**Escherichia coli wzzB, Chain length determinant protein**

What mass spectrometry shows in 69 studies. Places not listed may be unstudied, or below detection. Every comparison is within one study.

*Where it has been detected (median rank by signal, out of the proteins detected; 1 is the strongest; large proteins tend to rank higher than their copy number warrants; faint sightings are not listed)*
• cultured cells (Escherichia coli with Escherichia virus T7) [rank 290 of 2700 (1 study)]
• cultured cells (Escherichia coli with Eggerthella lenta) [rank 300 of 1300 (1 study)]
• cultured cells [rank 480 of 1700 (55 studies, middle half 360 to 610)]
• cultured cells (Escherichia coli with Piromyces finnis) [rank 470 of 1600 (1 study)]
• cultured cells (Escherichia coli with Escherichia phage hildybeyeler) [rank 610 of 2400 (1 study)]
• biofilm [rank 620 of 2100 (2 studies, 480 to 760)]
• adhered cells [rank 530 of 1000 (1 study)]

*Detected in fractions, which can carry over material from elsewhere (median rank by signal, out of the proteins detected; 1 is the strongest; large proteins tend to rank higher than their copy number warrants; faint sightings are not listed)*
• cultured cells, membrane vesicles, gradient fraction 5 [rank 40 of 2000 (1 study)]
• cultured cells, membrane vesicles, gradient fraction 6 [rank 43 of 2000 (1 study)]
• cultured cells, membrane vesicles, gradient fraction 4 [rank 56 of 2000 (1 study)]
• cultured cells, membrane vesicles, gradient fraction 7 [rank 66 of 2000 (1 study)]
• cultured cells, membrane vesicles, gradient fraction 3 [rank 63 of 1600 (1 study)]
• cultured cells, Tris/SDS-soluble fraction [rank 40 of 650 (1 study)]
• cultured cells, outer membrane [rank 46 of 400 (1 study)]
• cultured cells, membrane vesicles, gradient fraction 11 [rank 100 of 1900 (1 study)]
• cultured cells, membranes [rank 100 of 1600 (2 studies, 59 to 140)]
• cultured cells, inclusion bodies [rank 110 of 1100 (1 study)]
• cultured cells, membrane vesicles, gradient fraction 8 [rank 140 of 2000 (1 study)]
• cultured cells, 50S ribosomal particles [rank 130 of 860 (1 study)]
• cultured cells, Tris/Triton X-100-soluble fraction [rank 130 of 820 (1 study)]
• cultured cells, 40S particles [rank 150 of 1000 (1 study)]
• cultured cells, insoluble fraction [rank 210 of 2000 (2 studies, 140 to 290)]
• cultured cells, 30S ribosomal particles [rank 200 of 1000 (1 study)]
• cultured cells, 20S particles [rank 260 of 1100 (1 study)]
• cultured cells, protein aggregates [rank 490 of 2400 (1 study)]

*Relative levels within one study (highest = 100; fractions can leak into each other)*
• fractions of cultured cells: membrane vesicles, gradient fraction 4 100, membrane vesicles, gradient fraction 5 96, membrane vesicles, gradient fraction 3 82, membrane vesicles, gradient fraction 6 81, down to membrane vesicles 40
• fractions of cultured cells: Tris/SDS-soluble fraction 100, Tris/Triton X-100-soluble fraction 41

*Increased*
• Escherichia coli W3110 Δrha cells carrying a rhamnose-inducible expression vector, grown in LB | periplasmic hGH production (DsbA signal peptide) vs empty vector | 1.9× (n=3)
• Escherichia coli W3110 Δrha cells carrying a rhamnose-inducible expression vector, grown in LB | periplasmic hGH production (Hbp signal peptide) vs empty vector | 2.3× (n=3)
• Escherichia coli W3110 Δrha cells carrying a rhamnose-inducible expression vector, grown in LB | periplasmic hGH production (OmpA signal peptide) vs empty vector | 2.4× (n=3)
• Escherichia coli K-12 cells growing in LB | 90 min outgrowth vs stationary phase (0 min) | 3× (n=2)
• Escherichia coli K-12 MG1655 cells grown in Gutnick minimal medium and nitrogen-starved for 24 h | hfq deletion vs wild type | 1.7× (n=3)
• Escherichia coli K-12 MG1655 cultures in minimal medium | 0.95 mM glyphosate from start (chronic) vs vehicle control | 2.8× (n=3)
• Escherichia coli K-12 MG1655 cultures in minimal medium | 0.95 mM glyphosate added at 4 h (acute) vs vehicle control | 1.7× (n=3)
• Escherichia coli ATCC 25922 cells grown in LB to early stationary phase | corramycin (0.125x MIC) vs DMSO | 1.7× (n=4)
• engineered formatotrophic Escherichia coli K4 strains carrying the mevalonate pathway plasmid | K4M* strain vs K4e parental strain, during mevalonate production | 1.7× (n=4)
• engineered formatotrophic Escherichia coli K4 strains carrying the mevalonate pathway plasmid | evolved K4Me1 vs K4e parental strain, during mevalonate production | 1.6× (n=4)
• engineered formatotrophic Escherichia coli K4 strains | K4M* strain vs K4e parental strain | 3.1× (n=3)
• engineered formatotrophic Escherichia coli K4 strains | evolved K4Me1 vs K4e parental strain | 2.4× (n=3)
• engineered formatotrophic Escherichia coli K4 strains | evolved K4Me2 vs K4e parental strain | 2.9× (n=3)
• cultured Escherichia coli K-12 MG1655 cells grown in LB broth | lyophilized vs flash-frozen cell pellets before bead-beating | 3.8× (n=5)

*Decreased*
• Escherichia coli K-12 DH5α cells grown in M9LB medium | early stationary phase vs exponential phase | 1.4× (n=3)
• OOPS interphase (protein-RNA adducts) from UV-cross-linked Escherichia coli K-12 DH5α cells grown in M9LB medium | early stationary phase vs exponential phase | 1.4× (n=3)
• Escherichia coli BW25113 cells grown in Mueller Hinton broth, exponential phase | tolC ybjP double deletion vs wild type, exponential phase | 1.9× (n=3)
• engineered E. coli strain MX203 cultures | 0.5 mM IPTG vs no IPTG, phaB plasmid | 1.6× (n=3)

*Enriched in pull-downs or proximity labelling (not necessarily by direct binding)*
• anti-FLAG pull-downs of peptidisc-reconstituted membrane proteome from Escherichia coli K-12 cells | PpiD-SPA pull-down vs control pull-down | 2.1× (n=6)
• pull-downs from Escherichia coli MG1655 lysate with immobilized DXPS-ABP 1 adducts | DXPS-ABP 1 adduct pull-down vs biotin control | 2.2× (n=3, technical repeats)

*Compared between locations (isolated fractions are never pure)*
• Escherichia coli K-12 MG1655 cells grown in LB to early stationary phase | Tris/Triton X-100-soluble fraction vs Tris-soluble fraction | quantified only in Triton-soluble (n=3)
• Escherichia coli K-12 MG1655 cells grown in LB to early stationary phase | Tris/SDS-soluble fraction vs Tris-soluble fraction | quantified only in SDS-soluble (n=3)